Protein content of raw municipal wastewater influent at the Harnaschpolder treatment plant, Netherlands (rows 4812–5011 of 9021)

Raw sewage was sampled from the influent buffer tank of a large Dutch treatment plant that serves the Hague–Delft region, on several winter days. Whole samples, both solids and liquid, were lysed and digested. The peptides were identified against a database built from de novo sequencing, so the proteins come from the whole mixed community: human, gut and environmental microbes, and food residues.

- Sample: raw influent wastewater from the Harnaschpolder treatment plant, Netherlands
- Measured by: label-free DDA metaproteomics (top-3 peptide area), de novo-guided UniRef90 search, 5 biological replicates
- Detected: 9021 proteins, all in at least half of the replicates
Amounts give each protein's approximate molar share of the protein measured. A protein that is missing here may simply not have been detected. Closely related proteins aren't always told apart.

{"Id": "atpF", "Protein name": "ATP synthase subunit b", "Matched species": "Comamonas serinivorans", "Share (ppm)": 19}
{"Id": "UniRef90_UPI001691DDB7", "Protein name": "F0F1 ATP synthase subunit B", "Matched species": "", "Share (ppm)": 19}
{"Id": "A0A1F8VHT1", "Protein name": "ATP synthase subunit b", "Matched species": "", "Share (ppm)": 19}
{"Id": "UniRef90_UPI001B32E253", "Protein name": "F0F1 ATP synthase subunit B", "Matched species": "", "Share (ppm)": 19}
{"Id": "UniRef90_UPI000681BBAA", "Protein name": "F0F1 ATP synthase subunit B", "Matched species": "", "Share (ppm)": 19}
{"Id": "A0A0P0MB89", "Protein name": "ATP synthase subunit b", "Matched species": "", "Share (ppm)": 19}
{"Id": "UniRef90_UPI001B698FBD", "Protein name": "F0F1 ATP synthase subunit B", "Matched species": "", "Share (ppm)": 19}
{"Id": "A0A5C9CXF4", "Protein name": "ATP synthase subunit b", "Matched species": "", "Share (ppm)": 19}
{"Id": "atpF", "Protein name": "ATP synthase subunit b", "Matched species": "Lampropedia cohaerens", "Share (ppm)": 19}
{"Id": "A0A4R7FJU7", "Protein name": "ATP synthase subunit b", "Matched species": "", "Share (ppm)": 19}
{"Id": "A0A0R0MJ05", "Protein name": "ATP synthase subunit b", "Matched species": "", "Share (ppm)": 19}
{"Id": "atpF", "Protein name": "ATP synthase subunit b", "Matched species": "Polaromonas naphthalenivorans", "Share (ppm)": 19}
{"Id": "atpF", "Protein name": "ATP synthase subunit b", "Matched species": "Hylemonella gracilis", "Share (ppm)": 19}
{"Id": "A0A1G6QDN7", "Protein name": "ATP synthase subunit b", "Matched species": "", "Share (ppm)": 19}
{"Id": "UniRef90_UPI0021B67857", "Protein name": "major outer membrane protein", "Matched species": "", "Share (ppm)": 19}
{"Id": "PG2", "Protein name": "Polygalacturonase-2", "Matched species": "Solanum lycopersicum", "Share (ppm)": 19}
{"Id": "Bache_0805", "Protein name": "Succinate dehydrogenase subunit B", "Matched species": "Bacteroides helcogenes", "Share (ppm)": 19}
{"Id": "pheT", "Protein name": "Phenylalanine--tRNA ligase beta subunit", "Matched species": "Aliarcobacter cryaerophilus", "Share (ppm)": 19}
{"Id": "UniRef90_UPI0027B9E119", "Protein name": "hypothetical protein", "Matched species": "", "Share (ppm)": 19}
{"Id": "KRT80", "Protein name": "Keratin, type II cytoskeletal 80", "Matched species": "Homo sapiens", "Share (ppm)": 19}
{"Id": "UniRef90_UPI0028EC0F04", "Protein name": "branched-chain amino acid ABC transporter substrate-binding protein", "Matched species": "", "Share (ppm)": 19}
{"Id": "UniRef90_UPI0020C65A4A", "Protein name": "bifunctional methylenetetrahydrofolate dehydrogenase/methenyltetrahydrofolate cyclohydrolase FolD", "Matched species": "", "Share (ppm)": 19}
{"Id": "folD", "Protein name": "Bifunctional protein FolD", "Matched species": "Arcobacter caeni", "Share (ppm)": 19}
{"Id": "A0A1G6DE91", "Protein name": "Large ribosomal subunit protein uL5", "Matched species": "", "Share (ppm)": 19}
{"Id": "EXN75_03960", "Protein name": "OmpA family protein", "Matched species": "Segatella hominis", "Share (ppm)": 19}
{"Id": "fusA", "Protein name": "Elongation factor G", "Matched species": "Caldibacillus thermoamylovorans", "Share (ppm)": 19}
{"Id": "A0A4Q0YZG2", "Protein name": "Thioredoxin", "Matched species": "", "Share (ppm)": 19}
{"Id": "A0A4Q0Z4H3", "Protein name": "Thioredoxin", "Matched species": "", "Share (ppm)": 19}
{"Id": "A0A4Q1A2X7", "Protein name": "Thioredoxin", "Matched species": "", "Share (ppm)": 19}
{"Id": "rpsG", "Protein name": "Small ribosomal subunit protein uS7", "Matched species": "Granulicatella elegans", "Share (ppm)": 19}
{"Id": "UniRef90_UPI0029677BB3", "Protein name": "Thioredoxin 1 scFv", "Matched species": "", "Share (ppm)": 19}
{"Id": "CJ669_06560", "Protein name": "Response regulatory domain-containing protein", "Matched species": "Aliarcobacter cryaerophilus", "Share (ppm)": 19}
{"Id": "DBO85_11635", "Protein name": "Peptidyl-prolyl cis-trans isomerase", "Matched species": "Pseudomonas mangrovi", "Share (ppm)": 19}
{"Id": "fklB", "Protein name": "Peptidyl-prolyl cis-trans isomerase", "Matched species": "Pseudomonas matsuisoli", "Share (ppm)": 19}
{"Id": "A0A947MFI2", "Protein name": "Peptidyl-prolyl cis-trans isomerase", "Matched species": "", "Share (ppm)": 19}
{"Id": "fklB_1", "Protein name": "Peptidyl-prolyl cis-trans isomerase", "Matched species": "Pseudomonas fluorescens", "Share (ppm)": 19}
{"Id": "D3880_19125", "Protein name": "Peptidyl-prolyl cis-trans isomerase", "Matched species": "Pseudomonas cavernae", "Share (ppm)": 19}
{"Id": "UniRef90_UPI0025D955DA", "Protein name": "glycan-binding surface protein", "Matched species": "", "Share (ppm)": 18}
{"Id": "UniRef100_UPI00046A3F03", "Protein name": "succinate dehydrogenase/fumarate reductase iron-sulfur subunit", "Matched species": "", "Share (ppm)": 18}
{"Id": "UniRef90_UPI0025B903E5", "Protein name": "flagellin", "Matched species": "", "Share (ppm)": 18}
{"Id": "B0174_11045", "Protein name": "Sulfide:quinone reductase", "Matched species": "Arcobacter caeni", "Share (ppm)": 18}
{"Id": "A0A1Y4A8P2", "Protein name": "Small ribosomal subunit protein uS3", "Matched species": "", "Share (ppm)": 18}
{"Id": "UniRef90_UPI001F5C4500", "Protein name": "63 kDa globulin-like protein", "Matched species": "", "Share (ppm)": 18}
{"Id": "BKE30_00595", "Protein name": "Aconitate hydratase B", "Matched species": "Alkanindiges hydrocarboniclasticus", "Share (ppm)": 18}
{"Id": "rpoB", "Protein name": "DNA-directed RNA polymerase subunit beta", "Matched species": "Thiopseudomonas alkaliphila", "Share (ppm)": 18}
{"Id": "A0A421BHX0", "Protein name": "Polyribonucleotide nucleotidyltransferase", "Matched species": "", "Share (ppm)": 18}
{"Id": "UniRef90_UPI001C5FF26F", "Protein name": "phosphoenolpyruvate carboxykinase (ATP)", "Matched species": "", "Share (ppm)": 18}
{"Id": "purC", "Protein name": "Phosphoribosylaminoimidazole-succinocarboxamide synthase", "Matched species": "Cloacibacterium normanense", "Share (ppm)": 18}
{"Id": "UniRef90_UPI001CC55FC9", "Protein name": "porin", "Matched species": "", "Share (ppm)": 18}
{"Id": "A0A1I7ZBB7", "Protein name": "Large ribosomal subunit protein uL2", "Matched species": "Steinernema glaseri", "Share (ppm)": 18}
{"Id": "A0A2M9PC50", "Protein name": "Enolase", "Matched species": "", "Share (ppm)": 18}
{"Id": "A0A151QD11", "Protein name": "Elongation factor G", "Matched species": "", "Share (ppm)": 18}
{"Id": "A0A1Q3N5U1", "Protein name": "Long-chain fatty acid--CoA ligase", "Matched species": "", "Share (ppm)": 18}
{"Id": "R7CXB6", "Protein name": "L-fucose isomerase", "Matched species": "", "Share (ppm)": 18}
{"Id": "pal", "Protein name": "Tol-Pal system peptidoglycan-associated lipoprotein", "Matched species": "Aliarcobacter cibarius", "Share (ppm)": 18}
{"Id": "glcB", "Protein name": "Malate synthase G", "Matched species": "Lampropedia cohaerens", "Share (ppm)": 18}
{"Id": "ptsG", "Protein name": "EIICBA-Glc", "Matched species": "Agathobacter rectalis", "Share (ppm)": 18}
{"Id": "nifJ", "Protein name": "Pyruvate:ferredoxin oxidoreductase", "Matched species": "Acetivibrio saccincola", "Share (ppm)": 18}
{"Id": "UniRef90_UPI002E2CB690", "Protein name": "NADP-specific glutamate dehydrogenase", "Matched species": "", "Share (ppm)": 18}
{"Id": "UniRef100_UPI00125FDAFC", "Protein name": "50S ribosomal protein L19", "Matched species": "", "Share (ppm)": 18}
{"Id": "UniRef100_UPI002B240268", "Protein name": "50S ribosomal protein L19", "Matched species": "", "Share (ppm)": 18}
{"Id": "UniRef100_UPI001EE08085", "Protein name": "50S ribosomal protein L19", "Matched species": "", "Share (ppm)": 18}
{"Id": "rpsA", "Protein name": "30S ribosomal protein S1", "Matched species": "Flavobacterium glycines", "Share (ppm)": 18}
{"Id": "A0A7K1X2L8", "Protein name": "30S ribosomal protein S1", "Matched species": "", "Share (ppm)": 18}
{"Id": "LKD81_00100", "Protein name": "Iron-containing alcohol dehydrogenase", "Matched species": "Hominifimenecus microfluidus", "Share (ppm)": 18}
{"Id": "oprF_3", "Protein name": "Outer membrane porin F", "Matched species": "Kaistella antarctica", "Share (ppm)": 18}
{"Id": "fusA", "Protein name": "Elongation factor G", "Matched species": "Pseudomonas syringae", "Share (ppm)": 18}
{"Id": "C7Y71_004885", "Protein name": "Glutamate dehydrogenase", "Matched species": "Pseudoprevotella muciniphila", "Share (ppm)": 18}
{"Id": "A0A1Q8D228", "Protein name": "Porin", "Matched species": "", "Share (ppm)": 18}
{"Id": "EV674_12521", "Protein name": "Putative porin", "Matched species": "Simplicispira metamorpha", "Share (ppm)": 18}
{"Id": "pduA_3", "Protein name": "Propanediol utilization protein PduA", "Matched species": "[Ruminococcus] torques", "Share (ppm)": 18}
{"Id": "A0A1U9JR42", "Protein name": "OmpW family protein", "Matched species": "", "Share (ppm)": 18}
{"Id": "A0A930F0U7", "Protein name": "60 kDa chaperonin", "Matched species": "", "Share (ppm)": 18}
{"Id": "susC_4", "Protein name": "TonB-dependent receptor SusC", "Matched species": "Chryseobacterium salivictor", "Share (ppm)": 18}
{"Id": "rpoB", "Protein name": "DNA-directed RNA polymerase subunit beta", "Matched species": "Acidovorax ebreus", "Share (ppm)": 18}
{"Id": "UniRef90_UPI0027B893B4", "Protein name": "Hsp70 family protein", "Matched species": "", "Share (ppm)": 18}
{"Id": "UniRef90_UPI0025CEEF6B", "Protein name": "acyl-CoA carboxylase subunit beta", "Matched species": "", "Share (ppm)": 18}
{"Id": "rplO", "Protein name": "Large ribosomal subunit protein uL15", "Matched species": "Segatella oulorum", "Share (ppm)": 18}
{"Id": "UniRef90_UPI00257C45F1", "Protein name": "protein-export chaperone SecB", "Matched species": "", "Share (ppm)": 18}
{"Id": "UniRef90_UPI0021CF944D", "Protein name": "protein-export chaperone SecB", "Matched species": "", "Share (ppm)": 18}
{"Id": "SAMN05443547_0320", "Protein name": "RNA recognition motif. (A.k.a. RRM RBD or RNP domain)", "Matched species": "Flavobacterium cucumis", "Share (ppm)": 18}
{"Id": "pta", "Protein name": "Phosphate acetyltransferase", "Matched species": "Malaciobacter pacificus", "Share (ppm)": 18}
{"Id": "sbpA_1", "Protein name": "Multiple sugar-binding periplasmic protein sbpA", "Matched species": "Blautia obeum", "Share (ppm)": 18}
{"Id": "A0A3C1WU74", "Protein name": "Flagellin", "Matched species": "", "Share (ppm)": 18}
{"Id": "A0A1Q9JNN8", "Protein name": "Formate acetyltransferase", "Matched species": "", "Share (ppm)": 18}
{"Id": "rpsA", "Protein name": "30S ribosomal protein S1", "Matched species": "Zoogloea ramigera", "Share (ppm)": 18}
{"Id": "ERS852395_02051", "Protein name": "Uncharacterized protein", "Matched species": "Blautia obeum", "Share (ppm)": 18}
{"Id": "A0A0C1D068", "Protein name": "Cell envelope biogenesis protein OmpA", "Matched species": "", "Share (ppm)": 18}
{"Id": "UniRef100_UPI0011170759", "Protein name": "S-layer protein", "Matched species": "", "Share (ppm)": 18}
{"Id": "HMPREF9474_03397", "Protein name": "3-hydroxybutyryl-CoA dehydrogenase", "Matched species": "Clostridium symbiosum", "Share (ppm)": 18}
{"Id": "A0A8C2SHU4", "Protein name": "Myosin motor domain-containing protein", "Matched species": "Capra hircus", "Share (ppm)": 18}
{"Id": "KK1_032510", "Protein name": "Small ribosomal subunit protein uS3c", "Matched species": "Cajanus cajan", "Share (ppm)": 18}
{"Id": "B0174_09025", "Protein name": "Isocitrate dehydrogenase", "Matched species": "Arcobacter caeni", "Share (ppm)": 18}
{"Id": "A0A0S9L758", "Protein name": "ATP synthase subunit c", "Matched species": "", "Share (ppm)": 18}
{"Id": "A0A353E5H1", "Protein name": "OmpH family outer membrane protein", "Matched species": "", "Share (ppm)": 18}
{"Id": "groEL", "Protein name": "Chaperonin GroEL", "Matched species": "Ralstonia nicotianae", "Share (ppm)": 18}
{"Id": "A0A1C5ZCM4", "Protein name": "ATP synthase subunit alpha", "Matched species": "", "Share (ppm)": 18}
{"Id": "UniRef90_UPI001AE00AB9", "Protein name": "porin", "Matched species": "", "Share (ppm)": 18}
{"Id": "RBATCC27255_00881", "Protein name": "Dockerin domain-containing protein", "Matched species": "Ruminococcus bromii", "Share (ppm)": 18}
{"Id": "A0A6C0TT97", "Protein name": "Nitrous-oxide reductase", "Matched species": "", "Share (ppm)": 18}
{"Id": "aceA", "Protein name": "Isocitrate lyase", "Matched species": "Comamonas flocculans", "Share (ppm)": 18}
{"Id": "A0A3D2HW98", "Protein name": "Large ribosomal subunit protein uL29", "Matched species": "", "Share (ppm)": 18}
{"Id": "UniRef90_UPI00293028BC", "Protein name": "50S ribosomal protein L29", "Matched species": "", "Share (ppm)": 18}
{"Id": "UniRef90_UPI00164C0336", "Protein name": "50S ribosomal protein L29", "Matched species": "", "Share (ppm)": 18}
{"Id": "A0A3D0KME6", "Protein name": "Large ribosomal subunit protein uL29", "Matched species": "", "Share (ppm)": 18}
{"Id": "A0A564TJ63", "Protein name": "Sirohydrochlorin cobaltochelatase", "Matched species": "", "Share (ppm)": 18}
{"Id": "A0A1U9JRT8", "Protein name": "OmpA-like domain-containing protein", "Matched species": "", "Share (ppm)": 18}
{"Id": "bamA", "Protein name": "Outer membrane protein assembly factor BamA", "Matched species": "Aliarcobacter cryaerophilus", "Share (ppm)": 18}
{"Id": "UniRef90_UPI0022C5427F", "Protein name": "OmpA family protein", "Matched species": "", "Share (ppm)": 18}
{"Id": "UniRef90_UPI0026DD0876", "Protein name": "30S ribosomal protein S3", "Matched species": "", "Share (ppm)": 18}
{"Id": "acs", "Protein name": "Acetyl-coenzyme A synthetase", "Matched species": "Comamonas terrigena", "Share (ppm)": 18}
{"Id": "rplB", "Protein name": "Large ribosomal subunit protein uL2", "Matched species": "Bifidobacterium adolescentis", "Share (ppm)": 18}
{"Id": "gdhA", "Protein name": "Glutamate dehydrogenase", "Matched species": "Neobacillus rhizophilus", "Share (ppm)": 18}
{"Id": "tuf", "Protein name": "Elongation factor Tu", "Matched species": "Lutibacter maritimus", "Share (ppm)": 17}
{"Id": "gltX", "Protein name": "Glutamate--tRNA ligase", "Matched species": "Segatella copri", "Share (ppm)": 17}
{"Id": "UniRef100_UPI000827CD12", "Protein name": "6 7-dimethyl-8-ribityllumazine synthase", "Matched species": "", "Share (ppm)": 17}
{"Id": "UniRef100_UPI00292D66F1", "Protein name": "PTS glucose transporter subunit IIA", "Matched species": "", "Share (ppm)": 17}
{"Id": "UniRef100_UPI002A0A1170", "Protein name": "PTS glucose transporter subunit IIA", "Matched species": "", "Share (ppm)": 17}
{"Id": "fusA", "Protein name": "Elongation factor G", "Matched species": "Zeimonas arvi", "Share (ppm)": 17}
{"Id": "Tmz1t_1069", "Protein name": "Porin Gram-negative type", "Matched species": "Thauera aminoaromatica", "Share (ppm)": 17}
{"Id": "rpsG", "Protein name": "Small ribosomal subunit protein uS7", "Matched species": "Bifidobacterium adolescentis", "Share (ppm)": 17}
{"Id": "HF896_04720", "Protein name": "Porin", "Matched species": "Alicycliphilus denitrificans", "Share (ppm)": 17}
{"Id": "infB", "Protein name": "Translation initiation factor IF-2", "Matched species": "Trichococcus ilyis", "Share (ppm)": 17}
{"Id": "UniRef90_UPI001A9AA2C8", "Protein name": "Ig-like domain-containing protein", "Matched species": "", "Share (ppm)": 17}
{"Id": "SERPINB4", "Protein name": "Serpin B4", "Matched species": "Homo sapiens", "Share (ppm)": 17}
{"Id": "rpoC", "Protein name": "DNA-directed RNA polymerase subunit beta'", "Matched species": "Riesia pediculicola", "Share (ppm)": 17}
{"Id": "A0A939U692", "Protein name": "ATP synthase subunit beta", "Matched species": "", "Share (ppm)": 17}
{"Id": "A0A9E0KDZ5", "Protein name": "Rid family detoxifying hydrolase", "Matched species": "", "Share (ppm)": 17}
{"Id": "glmM", "Protein name": "Phosphoglucosamine mutase", "Matched species": "Segatella copri", "Share (ppm)": 17}
{"Id": "UniRef90_UPI000F541DA1", "Protein name": "flagellin", "Matched species": "", "Share (ppm)": 17}
{"Id": "UniRef90_UPI00307C3B00", "Protein name": "acetyl-CoA C-acetyltransferase", "Matched species": "", "Share (ppm)": 17}
{"Id": "A0A315D939", "Protein name": "Succinate dehydrogenase iron-sulfur subunit", "Matched species": "", "Share (ppm)": 17}
{"Id": "DCD", "Protein name": "Dermcidin", "Matched species": "Homo sapiens", "Share (ppm)": 17}
{"Id": "rpsK", "Protein name": "Small ribosomal subunit protein uS11", "Matched species": "Acinetobacter baylyi", "Share (ppm)": 17}
{"Id": "A0A1D2RYF3", "Protein name": "Co-chaperonin GroES", "Matched species": "", "Share (ppm)": 17}
{"Id": "groES", "Protein name": "Co-chaperonin GroES", "Matched species": "Comamonas terrigena", "Share (ppm)": 17}
{"Id": "A0A1Z9T9B6", "Protein name": "ATP synthase subunit beta", "Matched species": "", "Share (ppm)": 17}
{"Id": "atpA", "Protein name": "ATP synthase subunit alpha", "Matched species": "Ephemeroptericola cinctiostellae", "Share (ppm)": 17}
{"Id": "UniRef90_UPI0023533BAF", "Protein name": "ACT domain-containing protein", "Matched species": "", "Share (ppm)": 17}
{"Id": "BJI46_10525", "Protein name": "Aspartokinase", "Matched species": "Acinetobacter qingfengensis", "Share (ppm)": 17}
{"Id": "CU320_08405", "Protein name": "Aspartokinase", "Matched species": "Acinetobacter pseudolwoffii", "Share (ppm)": 17}
{"Id": "UniRef90_UPI0022B94476", "Protein name": "aspartate kinase", "Matched species": "", "Share (ppm)": 17}
{"Id": "UniRef90_UPI002D1F196C", "Protein name": "aspartate kinase", "Matched species": "", "Share (ppm)": 17}
{"Id": "A0A1Z8P241", "Protein name": "Lon protease", "Matched species": "", "Share (ppm)": 17}
{"Id": "A0A2E7F7E6", "Protein name": "Lon protease", "Matched species": "", "Share (ppm)": 17}
{"Id": "lon", "Protein name": "Lon protease", "Matched species": "Aerophototrophica crusticola", "Share (ppm)": 17}
{"Id": "UniRef90_UPI0025BD5AFE", "Protein name": "endopeptidase La", "Matched species": "", "Share (ppm)": 17}
{"Id": "lon", "Protein name": "Lon protease", "Matched species": "Ferrovibrio terrae", "Share (ppm)": 17}
{"Id": "lon", "Protein name": "Lon protease", "Matched species": "Defluviicoccus vanus", "Share (ppm)": 17}
{"Id": "A0A7V7CVS2", "Protein name": "Lon protease", "Matched species": "", "Share (ppm)": 17}
{"Id": "A0A355TA62", "Protein name": "Lon protease", "Matched species": "", "Share (ppm)": 17}
{"Id": "A0A2D6FXB9", "Protein name": "Lon protease", "Matched species": "", "Share (ppm)": 17}
{"Id": "A0A2E8T6J1", "Protein name": "Lon protease", "Matched species": "", "Share (ppm)": 17}
{"Id": "A0A2E7QFD5", "Protein name": "Lon protease", "Matched species": "", "Share (ppm)": 17}
{"Id": "A0A6N8XU82", "Protein name": "Lon protease", "Matched species": "", "Share (ppm)": 17}
{"Id": "lon", "Protein name": "Lon protease", "Matched species": "Telmatospirillum siberiense", "Share (ppm)": 17}
{"Id": "lon", "Protein name": "Lon protease", "Matched species": "Candidatus Defluviicoccus seviourii", "Share (ppm)": 17}
{"Id": "A0A3D1HUW5", "Protein name": "Elongation factor Tu", "Matched species": "", "Share (ppm)": 17}
{"Id": "CJ668_04465", "Protein name": "Flagellin", "Matched species": "Aliarcobacter cryaerophilus", "Share (ppm)": 17}
{"Id": "A0A145WNA0", "Protein name": "Large ribosomal subunit protein uL1", "Matched species": "", "Share (ppm)": 17}
{"Id": "UniRef90_UPI0021B535BC", "Protein name": "flagellin", "Matched species": "", "Share (ppm)": 17}
{"Id": "F7D73_08000", "Protein name": "TonB-dependent receptor", "Matched species": "Segatella copri", "Share (ppm)": 17}
{"Id": "UniRef90_UPI00272FEC32", "Protein name": "bifunctional aconitate hydratase 2/2-methylisocitrate dehydratase", "Matched species": "", "Share (ppm)": 17}
{"Id": "leuA", "Protein name": "2-isopropylmalate synthase", "Matched species": "Aliarcobacter butzleri", "Share (ppm)": 17}
{"Id": "rplL", "Protein name": "Large ribosomal subunit protein bL12", "Matched species": "Segatella oulorum", "Share (ppm)": 17}
{"Id": "GLP18_01030", "Protein name": "Extracellular solute-binding protein", "Matched species": "Streptococcus suis", "Share (ppm)": 17}
{"Id": "TCM_031073", "Protein name": "2S albumin storage protein putative", "Matched species": "Theobroma cacao", "Share (ppm)": 17}
{"Id": "rplL", "Protein name": "Large ribosomal subunit protein bL12", "Matched species": "Malaciobacter marinus", "Share (ppm)": 17}
{"Id": "DTO96_100375", "Protein name": "Outer membrane porin protein 32", "Matched species": "Ephemeroptericola cinctiostellae", "Share (ppm)": 17}
{"Id": "Alide2_4720", "Protein name": "RNP-1 like RNA-binding protein", "Matched species": "Alicycliphilus denitrificans", "Share (ppm)": 17}
{"Id": "aceA", "Protein name": "isocitrate lyase", "Matched species": "Caldibacillus thermoamylovorans", "Share (ppm)": 17}
{"Id": "rpsA", "Protein name": "30S ribosomal protein S1", "Matched species": "Chryseobacterium salivictor", "Share (ppm)": 17}
{"Id": "UniRef100_UPI00166F02B3", "Protein name": "30S ribosomal protein S7", "Matched species": "", "Share (ppm)": 17}
{"Id": "UniRef90_UPI00119C9070", "Protein name": "Fab 218 anti-SIRP-alpha antibody Variable Light Chain", "Matched species": "", "Share (ppm)": 17}
{"Id": "UniRef90_UPI00029B8541", "Protein name": "anti-ptau light chain", "Matched species": "", "Share (ppm)": 17}
{"Id": "A0A385N3F9", "Protein name": "Bacterioferritin", "Matched species": "", "Share (ppm)": 17}
{"Id": "UniRef100_UPI0013CB2E95", "Protein name": "formate C-acetyltransferase", "Matched species": "", "Share (ppm)": 17}
{"Id": "UniRef100_UPI002954E5B8", "Protein name": "formate C-acetyltransferase", "Matched species": "", "Share (ppm)": 17}
{"Id": "UniRef100_UPI0013C96962", "Protein name": "formate C-acetyltransferase", "Matched species": "", "Share (ppm)": 17}
{"Id": "UniRef90_UPI00262C93FF", "Protein name": "outer membrane beta-barrel protein", "Matched species": "", "Share (ppm)": 17}
{"Id": "gpmI", "Protein name": "2,3-bisphosphoglycerate-independent phosphoglycerate mutase", "Matched species": "Phocaeicola vulgatus", "Share (ppm)": 17}
{"Id": "DW250_01840", "Protein name": "Porin family protein", "Matched species": "Segatella copri", "Share (ppm)": 17}
{"Id": "A0A9E0IGA9", "Protein name": "C-type cytochrome", "Matched species": "", "Share (ppm)": 17}
{"Id": "pdxS", "Protein name": "Pyridoxal 5'-phosphate synthase subunit PdxS", "Matched species": "Segatella salivae", "Share (ppm)": 17}
{"Id": "UniRef90_UPI002F4299B6", "Protein name": "transporter substrate-binding domain-containing protein", "Matched species": "", "Share (ppm)": 17}
{"Id": "DZC73_28200", "Protein name": "Amino acid ABC transporter substrate-binding protein", "Matched species": "Piscinibacter terrae", "Share (ppm)": 17}
{"Id": "PY32053_04403", "Protein name": "YfdX family protein", "Matched species": "Paracoccus yeei", "Share (ppm)": 17}
{"Id": "CBP36_16150", "Protein name": "Porin", "Matched species": "Acidovorax carolinensis", "Share (ppm)": 17}
{"Id": "A0A928RHF1", "Protein name": "Protein RecA", "Matched species": "", "Share (ppm)": 17}
{"Id": "A0A928NJR9", "Protein name": "Protein RecA", "Matched species": "", "Share (ppm)": 17}
{"Id": "A0A1C6D1V9", "Protein name": "Protein RecA", "Matched species": "", "Share (ppm)": 17}
{"Id": "UniRef90_UPI0006D78076", "Protein name": "recombinase RecA", "Matched species": "", "Share (ppm)": 17}
{"Id": "A0A7V5BEA9", "Protein name": "Protein RecA", "Matched species": "", "Share (ppm)": 17}
{"Id": "recA", "Protein name": "Protein RecA", "Matched species": "Clostridium perfringens", "Share (ppm)": 17}
{"Id": "A0A928IGV9", "Protein name": "Protein RecA", "Matched species": "", "Share (ppm)": 17}
{"Id": "A2ML1", "Protein name": "A2ML1 isoform 1", "Matched species": "Pongo abelii", "Share (ppm)": 17}
{"Id": "A2ML1", "Protein name": "Alpha-2-macroglobulin-like protein 1", "Matched species": "Homo sapiens", "Share (ppm)": 17}
{"Id": "G2HSY4", "Protein name": "2-methylaconitate cis-trans isomerase PrpF", "Matched species": "", "Share (ppm)": 17}
{"Id": "H2P4Z6", "Protein name": "Ig-like domain-containing protein", "Matched species": "Pongo abelii", "Share (ppm)": 17}
{"Id": "LOC107768497", "Protein name": "Elongation factor 1-alpha-like", "Matched species": "Nicotiana tabacum", "Share (ppm)": 17}